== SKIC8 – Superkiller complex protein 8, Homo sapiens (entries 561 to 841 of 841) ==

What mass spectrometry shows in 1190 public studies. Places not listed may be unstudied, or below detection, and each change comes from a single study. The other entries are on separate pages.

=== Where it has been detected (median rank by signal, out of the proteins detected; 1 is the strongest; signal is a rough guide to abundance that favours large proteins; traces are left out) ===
SW48 cells [no. 1800 of 3400 (1 study)]
HFFF-TERT fibroblasts (Homo sapiens with Vaccinia virus) [no. 2500 of 6900 (2 studies, 1800 to 3200)]
brown adipocytes [no. 1700 of 3100 (1 study)]
pancreatic tumor stroma [no. 1300 of 1900 (1 study)]
macrophages [no. 1800 of 3600 (2 studies, 1700 to 2000)]
fibroblasts [no. 2300 of 5700 (6 studies, 940 to 2600)]
low-density neutrophils [no. 1700 of 3200 (1 study)]
carotid artery [no. 1400 of 2200 (1 study)]
WI-38 cells [no. 1500 of 2500 (1 study)]
blood neutrophils [no. 1900 of 4000 (6 studies, 1400 to 2700)]
PC-3 and PC-3M cells [no. 1600 of 2600 (1 study)]
alveolar type 2 epithelial cells [no. 1600 of 2600 (1 study)]
U-87 MG cells [no. 2700 of 7900 (2 studies, 2400 to 3000)]
N/TERT-1 keratinocytes [no. 2500 of 6900 (1 study)]
HaCaT cells (Homo sapiens with Human alphaherpesvirus 1) [no. 2300 of 5800 (1 study)]
colon goblet cells [no. 2500 of 6800 (1 study)]
skin mast cells [no. 1700 of 2900 (1 study)]
conventional CD4+ T cells [no. 1700 of 3000 (1 study)]
interventricular septum [no. 2300 of 5400 (1 study)]
SW480 and SW620 cells [no. 1900 of 3700 (1 study)]
SCC61 cells [no. 1800 of 3300 (1 study)]
H1944 cells [no. 1600 of 2700 (1 study)]
Caki-2 cells [no. 1800 of 3300 (1 study)]
cerebral cortex [no. 2300 of 5500 (4 studies, 2000 to 3200)]
monocytes [no. 1700 of 2900 (2 studies, 1500 to 1900)]
MUTZ-3 cells [no. 2000 of 4200 (1 study)]
hepatic stellate cells [no. 2500 of 6400 (1 study)]
skeletal muscle [no. 1900 of 3700 (6 studies, 1100 to 2500)]
embryoid bodies [no. 2700 of 7200 (1 study)]
epidermis [no. 1600 of 2600 (1 study)]
pluripotent stem cells [no. 2400 of 5600 (1 study)]
QH cells [no. 1900 of 3500 (1 study)]
2102Ep cells [no. 1800 of 3200 (1 study)]
pancreatic islets [no. 2200 of 4700 (3 studies, 1400 to 2500)]
H1975 cells [no. 1700 of 3000 (1 study)]
infrarenal aorta [no. 1500 of 2300 (1 study)]
HLE-B3 cells [no. 2200 of 4600 (1 study)]
HPAF-II cells [no. 1600 of 2700 (3 studies, 1300 to 1800)]
JSQ-3 cells [no. 1800 of 3300 (1 study)]
PANC-1 and stellate cell co-culture [no. 1500 of 2200 (1 study)]
gingival crevicular fluid (Homo sapiens with microbial community) [no. 1600 of 2500 (1 study)]
Capan-2 cells [no. 1600 of 2400 (3 studies, 1300 to 2100)]
DLD-1 cells [no. 2000 of 3800 (9 studies, middle half 1800 to 2400)]
primary hepatocytes [no. 2300 of 5400 (2 studies, 2000 to 2700)]
lung [no. 2200 of 4600 (6 studies, 1200 to 2700)]
KGN cells [no. 2000 of 4100 (3 studies, 1600 to 2200)]
MRC-5 cells (Homo sapiens with Simian adenovirus Y25 with Severe acute respiratory syndrome coronavirus 2) [no. 2500 of 5900 (1 study)]
iPSC-derived macrophages [no. 2300 of 5300 (3 studies, 2000 to 2800)]
MIA PaCa-2 cells [no. 2400 of 5600 (10 studies, middle half 2100 to 2600)]
endothelial cells [no. 2100 of 4300 (1 study)]
gingival fibroblasts (Homo sapiens with Human alphaherpesvirus 1) [no. 2300 of 5200 (1 study)]
HFF-1 cells (Homo sapiens with Monkeypox virus) [no. 1800 of 3000 (1 study)]
craniopharyngioma [no. 2300 of 5300 (1 study)]
myocardium [no. 2500 of 6000 (1 study)]
blood [no. 1900 of 3400 (1 study)]
Burkitt lymphoma tumor [no. 2300 of 4900 (1 study)]
JHOC-5 cells [no. 2700 of 6900 (2 studies, 2300 to 3100)]
liver [no. 2300 of 4900 (15 studies, middle half 2000 to 2500)]
WM-266-4 cells [no. 1600 of 2500 (1 study)]
HPAC cells [no. 2100 of 4100 (2 studies, 1300 to 2800)]
amniotic fluid cells [no. 1700 of 2700 (1 study)]
platelets [no. 1900 of 3300 (4 studies, 1500 to 2000)]
LM2 cells [no. 2800 of 7400 (1 study)]
MDA-MB-231 cells [no. 2200 of 4700 (30 studies, middle half 1700 to 2600)]
SQ20B cells [no. 1900 of 3200 (1 study)]
left ventricle [no. 2500 of 5600 (4 studies, 2300 to 2500)]
JJN-3 cells [no. 3000 of 8400 (1 study)]
HepAD38 cells [no. 2200 of 4400 (1 study)]
thyroid gland [no. 2100 of 4100 (2 studies, 2100 to 2200)]
H1299 cells [no. 2800 of 7300 (3 studies, 1600 to 3200)]
right ventricle myocardium [no. 1700 of 2600 (1 study)]
colon organoids [no. 1900 of 3300 (3 studies, 1300 to 2000)]
OCI cells [no. 1700 of 2600 (1 study)]
hepatocyte spheroids [no. 1900 of 3400 (2 studies, 1800 to 2100)]
H1792 cells [no. 1800 of 2900 (1 study)]
brain [no. 2400 of 5100 (3 studies, 1400 to 2700)]
regulatory T cells [no. 1900 of 3100 (1 study)]
diffuse intrinsic pontine glioma cells [no. 1900 of 3300 (1 study)]
LS174T cells [no. 2300 of 4700 (2 studies, 2000 to 2700)]
OV231 cells [no. 2900 of 7200 (1 study)]
induced hepatocytes [no. 2600 of 5900 (1 study)]
hippocampal graft (Homo sapiens with Mus musculus) [no. 3000 of 7600 (1 study)]
HK-2 cells (Homo sapiens with Severe acute respiratory syndrome coronavirus 2) [no. 2200 of 4300 (1 study)]
pancreatic cancer cells [no. 2700 of 6300 (3 studies, 1700 to 3500)]
muscle-tendon tissue [no. 1900 of 3000 (1 study)]
olfactory bulb [no. 1900 of 3000 (2 studies)]
HCT-15 cells [no. 2600 of 5900 (2 studies, 1800 to 3500)]
mitral valve [no. 1900 of 3000 (1 study)]
femoral artery [no. 2100 of 3600 (1 study)]
OCI-Ly1 cells [no. 3100 of 7900 (1 study)]
colon mucosa [no. 2100 of 3700 (4 studies, 1400 to 2800)]
HFFF-TERT fibroblasts (Homo sapiens with Human betaherpesvirus 5) [no. 2900 of 7000 (2 studies, 2200 to 3500)]
anterior lens capsule [no. 2500 of 5500 (1 study)]
HK-2 cells [no. 2300 of 4600 (2 studies, 2300 to 2400)]
olfactory neuroepithelial cells [no. 1900 of 2900 (1 study)]
Ishikawa cells [no. 2500 of 5400 (2 studies, 1400 to 3600)]
3D bone model [no. 2000 of 3300 (1 study)]
iPSC-derived cardioids [no. 2300 of 4600 (1 study)]
liver spheroids [no. 2700 of 5900 (1 study)]
patient-derived tumoroids [no. 2800 of 6600 (1 study)]
CuFi-5 cells [no. 2100 of 3700 (1 study)]
substantia nigra [no. 2500 of 5000 (2 studies, 2400 to 2500)]
breast [no. 2800 of 6600 (2 studies, 2400 to 3200)]
bile duct [no. 2400 of 4600 (1 study)]
premotor cortex [no. 2100 of 3700 (1 study)]
cardiac microtissue [no. 2000 of 3300 (1 study)]
NCI-H660 cells [no. 3400 of 9500 (1 study)]
EBC-1 cells [no. 2500 of 5000 (2 studies, 1400 to 3500)]
DAOY cells [no. 2700 of 5900 (2 studies, 2300 to 3100)]
hepatocytes [no. 2400 of 4800 (4 studies, 1700 to 2600)]
soleus muscle [no. 2400 of 4700 (2 studies, 1600 to 3300)]
esophagus [no. 2700 of 5900 (2 studies, 1800 to 3700)]
hematopoietic stem cells [no. 2100 of 3500 (1 study)]
kidney cortex [no. 2400 of 4600 (2 studies, 1800 to 3100)]
heart [no. 2300 of 4200 (1 study)]
K029A cells [no. 2900 of 6600 (1 study)]
left atrium [no. 2600 of 5300 (1 study)]
brainstem [no. 2300 of 4000 (1 study)]
breast tumor [no. 2500 of 4700 (4 studies, 1800 to 3500)]
colon [no. 2500 of 4600 (4 studies, 140 to 2900)]
prostate cancer organoids [no. 3100 of 7100 (1 study)]
UPMM3 cells [no. 2100 of 3200 (1 study)]
KMS-34 cells [no. 2500 of 4700 (1 study)]
pleura [no. 2800 of 5500 (1 study)]
glioblastoma tumor [no. 2100 of 3100 (1 study)]
UPMM2 cells [no. 2000 of 3000 (1 study)]
UPMD2 cells [no. 2100 of 3200 (1 study)]
frontal cortex [no. 2800 of 5500 (2 studies, 2700 to 2900)]
temporal cortex [no. 2600 of 4800 (2 studies, 2600 to 2700)]
bladder cancer cell lines [no. 2700 of 4900 (1 study)]
RERF-LC-KJ cells [no. 2200 of 3300 (1 study)]
aortic valve [no. 2400 of 3800 (1 study)]
intermediate monocytes [no. 2500 of 4100 (1 study)]
carotid atherosclerotic plaque [no. 2600 of 4400 (1 study)]
THP-1 cells (Homo sapiens with Mycobacterium marinum) [no. 2100 of 3100 (1 study)]
occipital cortex [no. 2400 of 3800 (1 study)]
HSC-6 cells [no. 2200 of 3200 (1 study)]
CD8+ CAR-T cells [no. 3100 of 6400 (1 study)]
hepatic progenitor cells [no. 2300 of 3400 (1 study)]
tumor [no. 3100 of 6200 (1 study)]
right atrial appendage [no. 2500 of 3900 (1 study)]
SiHa cells (Homo sapiens with Human papillomavirus type 16) [no. 2500 of 3900 (1 study)]
KURAMOCHI cells [no. 2900 of 5100 (1 study)]
OVSAHO cells [no. 2900 of 5000 (1 study)]
ES-2 cells [no. 2900 of 4800 (1 study)]
right atrium [no. 3000 of 5200 (2 studies, 2500 to 3500)]
MD55A3 cells [no. 3600 of 7700 (1 study)]
CD4+ CAR-T cells [no. 3000 of 5100 (1 study)]
stratum corneum [no. 2500 of 3500 (1 study)]
cerebellum [no. 2600 of 3900 (1 study)]
fibroblasts (Homo sapiens with human cytomegalovirus) [no. 3400 of 6600 (1 study)]
colorectal adenoma [no. 3000 of 5200 (2 studies, 2500 to 3600)]
intracellular in epithelial cells (Pseudomonas aeruginosa with Homo sapiens) [no. 2800 of 4200 (1 study)]
CaOV3 cells [no. 3000 of 5000 (1 study)]
D283 Med cells [no. 4200 of 9600 (1 study)]
OE33 cells [no. 2900 of 4600 (2 studies, 2200 to 3600)]
NIH:OVCAR-3 cells [no. 3100 of 4900 (1 study)]
bone marrow mesenchymal stem cells [no. 3400 of 5500 (2 studies, 2000 to 4800)]
ERα-CALUX cells [no. 3200 of 4700 (1 study)]
ovarian carcinoma [no. 3100 of 4400 (1 study)]
IGROV1 cells [no. 3300 of 5200 (1 study)]
HFFF2 cells (Homo sapiens with Human betaherpesvirus 5) [no. 3900 of 6800 (1 study)]
HFFF-TERT fibroblasts (Homo sapiens with human cytomegalovirus) [no. 3700 of 5800 (1 study)]
low-grade serous ovarian carcinoma cell lines [no. 3700 of 5500 (1 study)]
Flp-In T-REx 293 cells [no. 4800 of 8300 (1 study)]
osteoblasts [no. 4800 of 7100 (1 study)]

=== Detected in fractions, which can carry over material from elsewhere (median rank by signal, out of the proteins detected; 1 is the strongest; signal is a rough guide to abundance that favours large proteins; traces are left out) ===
HEK293F cells, sucrose cushion pellet [no. 240 of 2000 (1 study)]
BEAS-2B cells, nucleus [no. 370 of 3600 (1 study)]
HEK293F cells, nucleus [no. 500 of 5100 (1 study)]
HEK293F cells, cytoplasm [no. 590 of 5700 (1 study)]
HEK293F cells, cytosol [no. 420 of 2900 (1 study)]
KE-37 cells, centrosomes [no. 450 of 3000 (1 study)]
retina, lysis buffer extract [no. 620 of 4400 (1 study)]
HEK293F cells, microsomes [no. 590 of 3500 (1 study)]
Jurkat cells, extracellular vesicles [no. 630 of 3600 (1 study)]
THP-1 cells, culture medium [no. 470 of 2000 (1 study)]
Jurkat cells, nucleus [no. 460 of 1900 (1 study)]
breast adipose tissue, extracellular vesicles [no. 530 of 2300 (1 study)]
U2OS cells, microtubule-enriched residue [no. 600 of 2800 (1 study)]
IMR-90 cells, insoluble fraction [no. 990 of 7300 (1 study)]
HCT116 cells, nucleus [no. 580 of 2300 (1 study)]
HEK293 cells, chromatin [no. 820 of 4500 (1 study)]
SW480 cells, culture medium [no. 930 of 5100 (1 study)]
brain white matter, myelin [no. 940 of 4600 (1 study)]
HCT116 cells, cytoplasm [no. 830 of 3200 (1 study)]
HAP1 cells, nucleus [no. 720 of 2400 (1 study)]
HEK293 cells, cytosol [no. 880 of 3500 (1 study)]
engineered vascular tissue, ECM-enriched extract (guanidine) [no. 1300 of 7800 (1 study)]
neuroblastoma xenograft, plasma membrane [no. 960 of 4000 (1 study)]
kidney organoids, cellular fraction [no. 1000 of 4100 (1 study)]
kidney organoids, extracellular matrix [no. 950 of 3500 (1 study)]
Expi293F cells, extracellular vesicles [no. 860 of 2900 (1 study)]
LS1034 cells, culture medium [no. 1200 of 5700 (1 study)]
HEK293T cells, microsomes [no. 1300 of 6400 (1 study)]
retina, RIPA buffer extract [no. 1100 of 4600 (1 study)]
RPE1 cells, chromatin [no. 1100 of 4600 (1 study)]
HEK293 cells, soluble fraction [no. 1100 of 4200 (1 study)]
HEK293 cells, Sarkosyl-soluble fraction [no. 980 of 3300 (1 study)]
fibroblasts, nucleus (Homo sapiens with Murine respirovirus) [no. 1400 of 6600 (1 study)]
hippocampus, lysis buffer extract [no. 1100 of 4300 (1 study)]
naive pluripotent stem cells, chromatin [no. 1400 of 5600 (1 study)]
fibroblasts, nucleus [no. 1600 of 6600 (1 study)]
fibroblasts, organelles [no. 1700 of 6700 (1 study)]
NGP cells, plasma membrane [no. 1600 of 5500 (1 study)]
fibroblasts, cytosol (Homo sapiens with Murine respirovirus) [no. 1800 of 5900 (1 study)]
fibroblasts, organelles (Homo sapiens with Murine respirovirus) [no. 2000 of 6700 (1 study)]
engineered vascular tissue, soluble extract [no. 2300 of 8100 (1 study)]

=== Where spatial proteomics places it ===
nucleus [U2OS cells, THP-1 cells, CFBE41o- cells]
ribosome [SGBS adipocytes, iNeurons]

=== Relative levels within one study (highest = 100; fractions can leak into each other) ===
HT-29 cells 100, induced pluripotent stem cells 57, RKO cells 47
U-937 cells 100, ML-2 cells 85, MM1 cells 82, ME-1 cells 81, down to RS4;11 cells 42
embryonic stem cells 100, foreskin fibroblasts 74, 2102Ep cells 47
fractions of trophectoderm stem cells: nanovesicles 100, whole 53, extracellular vesicles 43
SK-MEL-2 cells 100, SK-MEL-147 cells 92, NCI-H2030 cells 86, Jurkat cells 81, down to K562 cells 40
Panc 10.05 cells 100, PANC-1 cells 74, AsPC-1 cells 62, SW1990 cells 52, down to MIA PaCa-2 cells 30
fractions of HEK293T cells: whole 100, microsomes 91, REEP5-positive ER membrane vesicles 55

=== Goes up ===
conversion into adipocyte-like cells vs non-converted fibroblasts [normal human dermal fibroblasts cultured in vitro]: 2.6x (n=6)
USP18 knockout vs wild type, both treated with IFN [human HAP1 cells]: 1.5x (n=3)
heat shock vs control [crude chromatin fraction of human HEK293 cells]: 1.6x (n=3)
heat shock followed by recovery vs control [crude chromatin fraction of human HEK293 cells]: 1.5x (n=3)
day 4 vs day 0 of neuronal differentiation [H9 human embryonic stem cells differentiating into induced neurons by NGN2 induction]: 1.3x (n=2)
day 8 vs day 0 of neuronal differentiation [H9 human embryonic stem cells differentiating into induced neurons by NGN2 induction]: 1.4x (n=2)
day 10 vs day 0 of neuronal differentiation [H9 human embryonic stem cells differentiating into induced neurons by NGN2 induction]: 1.4x (n=2)
10 nM obatoclax (24 h) vs DMSO, in P525L mutant FUS-eGFP neurons [iPSC-derived neurons expressing FUS-eGFP]: 1.6x
day 3 vs day 0 of doxycycline-induced NGN3 differentiation [human NGN3-inducible iPSC-derived neurons (NGN3m line) differentiated in culture]: 1.6x (n=3)
hepatocellular carcinoma tumor vs adjacent non-tumor tissue [liver tissue from patients with hepatocellular carcinoma]: 1.8x (n=124)
day 21 neural stem cells vs day 0 iPSCs [3D neural stem cell spheroids derived from human SBAD2 iPSCs by neural induction vs human SBAD2 induced pluripotent stem cells]: 1.7x (n=5)
5 uM brequinar (24 h) vs DMSO [human PaTu-8988T pancreatic cancer cells]: 1.4x (n=3)
cisplatin-induced drug-resistant cells vs parental [single human PC3 prostate cancer cells]: 1.6x (n=72)

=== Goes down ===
tunicamycin vs untreated, in parental cells [human A375 melanoma cells]: quantified only in parental untreated (n=3, technical repeats)
adipogenic differentiation (14 days) vs undifferentiated [human bone marrow-derived mesenchymal stromal cells expanded in culture]: 2x (n=5)
YRDC knockdown vs control knockdown, both in high threonine medium [human GSC456 glioblastoma stem cells]: 1.3x (n=4)
day 7 vs day 0 of differentiation [human imBMEP-A immortalized bone marrow erythroid progenitor cells]: 13x (n=8)
day 28 of neuronal differentiation vs undifferentiated iPSCs [human KOLF2.1J iPSCs differentiated into neurons in culture]: 1.6x (n=5)
day 4 of differentiation vs day 0 iPSCs [human Ff-I01 iPSCs differentiated into hepatocyte-like cells in 2D culture]: 1.3x (n=2)
day 17 of differentiation vs day 0 iPSCs [human Ff-I01 iPSCs differentiated into hepatocyte-like cells in 2D culture]: 1.4x (n=2)
chronic BRAF-inhibitor resistant vs parental, both DMSO-treated [human K029A melanoma cells]: 1.3x (n=3)
lymphocyte-rich hepatocellular carcinoma vs adjacent normal tissue [formalin-fixed paraffin-embedded liver tissue from patients with hepatocellular carcinoma]: 1.5x (n=13)
palbociclib (7 days) vs DMSO [serum-free culture medium of human MDA-MB-231 breast cancer cells]: 1.3x (n=3)
MDA-MB-231 triple-negative breast cancer cells vs non-tumorigenic MCF-10A cells [human MDA-MB-231 breast cancer cells vs human MCF-10A breast epithelial cells]: 13x (n=9)
pancreatic ductal adenocarcinoma vs normal [formalin-fixed paraffin-embedded pancreas tissue from people]: 1.7x (n=9)
retinoic acid in 10% FBS for 6 days vs undifferentiated [human SH-SY5Y neuroblastoma cells]: 1.5x (n=3)
Sertoli cell only syndrome vs obstructive azoospermia with normal spermatogenesis [formalin-fixed paraffin-embedded testis biopsies from men with azoospermia]: 1.7x (n=9)
TNF plus cycloheximide (4 h) vs before treatment [culture supernatant of human THP-1 cells]: 1.7x (n=4)
TNF plus cycloheximide (24 h) vs before treatment [culture supernatant of human THP-1 cells]: 3x (n=4)

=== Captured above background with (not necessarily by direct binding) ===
His-VAPA pull-down vs His-GFP alone [His-tag pull-downs from cultured human cells]: 4.7x (n=4)
SpCas9-Flag pull-down vs negative control pull-down [anti-FLAG pull-downs from human DU145 cells]: 2.1x (n=3)
ADAR1 p150 EAA mutant bait vs GFP control bait, no interferon [tagged-bait pull-downs from human Flp-In T-REx 293 cells]: 3.5x (n=3)
anti-IGF2BP3 pull-down vs control IgG, tunicamycin [anti-IGF2BP3 or control IgG immunoprecipitates from human HCT116 cells]: quantified only in IGF2BP3 tunicamycin (n=3)
FLAG-PYROXD1 pull-down vs parental control, without NADP+ [anti-FLAG immunoprecipitates from human HEK293 cells expressing FLAG-PYROXD1 vs anti-FLAG immunoprecipitates from human HEK293 cells (parental)]: 4.4x (n=3)
FLAG-PYROXD1 pull-down vs parental control, with NADP+ [anti-FLAG immunoprecipitates from human HEK293 cells expressing FLAG-PYROXD1 vs anti-FLAG immunoprecipitates from human HEK293 cells (parental)]: 4.8x (n=3)
G73,74A FUBI-eS30-StHA pull-down vs HASt-GFP pull-down [StrepTactin pull-downs from human HEK293 Flp-In T-REx cells]: quantified only in G73,74A mutant (n=3)
SH-SZT2 pull-down (starved) vs SH-GFP pull-down [anti-Strep pull-downs from human HEK293 Flp-In T-REx cells inducibly expressing SH-tagged bait]: 6.5x (n=6)
BirA*Flag-tLT330 pull-down vs BirA*Flag alone [streptavidin pull-downs from human HEK293 cells]: 3.5x (n=3)
TTC33-EGFP pull-down vs non-tagged control [anti-GFP pull-downs from human HEK293-derived cells]: quantified only in TTC33-EGFP (n=3)
MBP-TTC33 pull-down vs empty-vector control [pull-downs from human HEK293 cells]: quantified only in MBP-TTC33 (n=2)
hydroxylamine-treated (S-palmitoylated protein enrichment) vs no hydroxylamine control [acyl-biotin exchange streptavidin pull-downs from human HEK293 cells]: quantified only in hydroxylamine (n=4)
CPOX-HA pull-down vs mock [anti-HA pull-downs from human HEK293 cells]: quantified only in CPOX-HA (n=4)
anti-CCT3 IP vs mock IgG IP, cytoplasmic fraction [pull-downs from the cytoplasmic fraction of DSP-crosslinked human HEK293-F cells]: quantified only in cytoplasm CCT3 (n=4)
anti-CCT3 IP vs mock IgG IP, nuclear fraction [pull-downs from the nuclear fraction of DSP-crosslinked human HEK293-F cells]: quantified only in nucleus CCT3 (n=4)
Halo-SAP25 del110-119 pull-down vs Halo alone [Halo-tag affinity purifications from transiently transfected human 293T cells]: quantified only in SAP25 del110-119 (n=3)
Halo-SAP25 del21-40 pull-down vs Halo alone [Halo-tag affinity purifications from transiently transfected human 293T cells]: quantified only in SAP25 del21-40 (n=3)
TwinStrep-AMPK alpha1 pull-down vs vector control pull-down [Strep affinity pull-downs from human HEK293T cells]: quantified only in AMPK alpha1 bait (n=3)
H1.2 pull-down vs empty beads [Strep-Tactin pull-downs from human HEK293T cell lysate]: 16x (n=3)
H1.2 pull-down vs beads only [Strep-tag pull-downs from human HEK293T cell lysate with recombinant H1.2 bait vs Strep-tag pull-downs from human HEK293T cell lysate with no bait protein]: 20x (n=3)
miniTurbo-CSNK1G1 (30 min biotin) vs miniTurbo-V5 alone (60 min biotin) [streptavidin pull-downs from human HEK293T cells]: quantified only in CK1γ1 bait (n=3)
3xFLAG-DIDO3 pull-down vs empty vector [anti-FLAG pull-downs from human HEK293T cells transiently transfected with 3xFLAG constructs]: 2.4x (n=3)
3xFLAG-DIDO3 ΔN pull-down vs empty vector [anti-FLAG pull-downs from human HEK293T cells transiently transfected with 3xFLAG constructs]: 4x (n=3)
CEP70 CC1-2 fragment pull-down vs RAF1 control pull-down [anti-FLAG pull-downs from human HEK293T cells transfected with N-terminal Strep-Flag-tagged constructs]: 2.8x (n=6)
FLAG-STREP-Elongin-C/MYC-Elongin-B pull-down vs FLAG-STREP empty vector pull-down [anti-FLAG/STREP affinity purifications from human HEK293T cells]: quantified only in Elongin-C bait (n=3)
VPS72 antibody IP vs GFP antibody IP [native mononucleosome chromatin immunoprecipitates from human HEK293T cells]: quantified only in VPS72 IP (n=2)
EV RNA-tagged pull-down vs control, 3 h co-incubation [RNA-binding protein pull-downs from human Jurkat T cells co-incubated with EVs from RBE cells]: 5.6x (n=3)
StcE E447D pull-down vs unenriched lysate [StcE E447D mucin pull-downs from human K562 leukemia cell lysate vs human K562 leukemia cell lysate]: 7.8x (n=3)
GFP-LEO1 pull-down vs blocked beads, untreated cells [GFP-Trap pull-downs from human RPE1-hTERT cells expressing GFP-LEO1]: 550x (n=4)
GFP-LEO1 pull-down vs blocked beads, UV-irradiated cells [GFP-Trap pull-downs from human RPE1-hTERT cells expressing GFP-LEO1]: 690x (n=4)
CDK11 pull-down vs rabbit IgG, DMSO-treated cells [pull-downs from nuclear and chromatin lysates of human THP-1 cells]: quantified only in CDK11 DMSO (n=3)
GFP-CSB pull-down vs GFP-NLS alone [anti-GFP pull-downs from the chromatin-enriched fraction of human U2OS cells expressing GFP-tagged proteins]: 3.6x (n=3)

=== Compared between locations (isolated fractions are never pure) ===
membrane/organelle fraction vs cytosol, resting cells [Homo sapiens CD4+ T cells]: 2.1x lower (n=3)
nucleus vs cytoplasm in mock-infected cells [Homo sapiens cultured cells]: 1.7x higher (n=4)
nuclear vs cytoplasmic fraction, mock-infected [Homo sapiens foreskin fibroblasts]: 1.7x higher (n=3)
HT-29 cells vs iPSCs [Homo sapiens]: 1.7x higher (n=3)